**TG 16:0_18:2_18:2**

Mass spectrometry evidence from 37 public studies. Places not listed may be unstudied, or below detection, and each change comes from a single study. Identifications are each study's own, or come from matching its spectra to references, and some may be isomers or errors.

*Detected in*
liver (Mus musculus); 5 studies
blood plasma (Homo sapiens); 3 studies
blood plasma (Mus musculus); 3 studies
left ventricle (Homo sapiens); 2 studies
brain (Mus musculus); 2 studies
heart (Mus musculus); 2 studies
basal ganglia (Mus musculus); 2 studies
cerebellum (Mus musculus); 2 studies
cerebral cortex (Mus musculus); 2 studies
hippocampus (Mus musculus); 2 studies
hypothalamus (Mus musculus); 2 studies
medulla (Mus musculus); 2 studies
midbrain (Mus musculus); 2 studies
olfactory bulb (Mus musculus); 2 studies
pons (Mus musculus); 2 studies
thalamus (Mus musculus); 2 studies
lung (Mus musculus); 2 studies
aerial parts (Arabidopsis thaliana); 1 study
whole organism (Caenorhabditis elegans); 1 study
skeletal muscle (Danio rerio); 1 study
latex (Hevea brasiliensis); 1 study
latex (Hevea guianensis); 1 study
latex (Hevea pauciflora); 1 study
latex (Hevea spruceana); 1 study
CD4+ T cells (Homo sapiens); 1 study
breast milk (Homo sapiens); 1 study
blood serum (Homo sapiens); 1 study
bone (Homo sapiens); 1 study
superior frontal grey matter (Homo sapiens); 1 study
superior frontal white matter (Homo sapiens); 1 study
superior parietal grey matter (Homo sapiens); 1 study
superior parietal white matter (Homo sapiens); 1 study
feces (Homo sapiens); 1 study
dorsolateral prefrontal cortex (Homo sapiens); 1 study
white adipose tissue (Homo sapiens); 1 study
adrenal gland (Mus musculus); 1 study
brown adipose tissue (Mus musculus); 1 study
feces (Mus musculus); 1 study
kidney (Mus musculus); 1 study
small intestine (Mus musculus); 1 study
testis (Mus musculus); 1 study
white adipose tissue (Mus musculus); 1 study
retina (Mus musculus); 1 study
blood serum (Mus musculus); 1 study
lung (Mus musculus with Mycobacterium tuberculosis); 1 study
adipose tissue (Mus musculus); 1 study
inguinal adipose tissue (Mus musculus); 1 study
perigonadal adipose tissue (Mus musculus); 1 study
bone marrow myeloid cells (Mus musculus); 1 study
bone marrow-derived macrophages (Mus musculus); 1 study
aerial parts (Oryza sativa); 1 study
aerial parts (Solanum melongena); 1 study

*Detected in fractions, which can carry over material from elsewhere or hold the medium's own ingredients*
endothelial cells, extracellular vesicles (Mus musculus); 1 study
heart, mitochondria (Mus musculus); 1 study
blood plasma, lipoprotein fractions (Mus musculus); 1 study

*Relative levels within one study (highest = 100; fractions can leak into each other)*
Mus musculus: cerebellum 100, olfactory bulb 99, medulla 86, pons 64, down to midbrain 49

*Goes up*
blood plasma of adult human donors | diabetic kidney disease vs healthy control | 1.5-fold (n=15)
bone marrow-derived macrophages from mice | LPS plus IFNγ vs untreated | 32-fold (n=4)
liver of female humanized PPARa mice | PFOA vs vehicle | 2.4-fold (n=6)
liver of male humanized PPARa mice | PFOA vs vehicle | 4-fold (n=5)

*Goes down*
blood plasma of adult male FVB/N mice | swim training (4 weeks) vs non-swimming | 1.8-fold (n=6)
serum of adult mice | whole-body Gclc knockout vs wild type, both tamoxifen-treated | 5.7-fold (n=4)
lung of adult female BALB/c mice | 12 weeks after Mycobacterium tuberculosis infection vs uninfected | 3.3-fold (n=5)
whole Caenorhabditis elegans worms fed RNAi bacteria | day 12 vs day 2 of adulthood, control RNAi | 1.9-fold (n=5)

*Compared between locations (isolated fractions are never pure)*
brain regions of 92-week-old wild-type C57BL/6N mice | olfactory bulb vs cerebral cortex | 1.7-fold higher (n=15)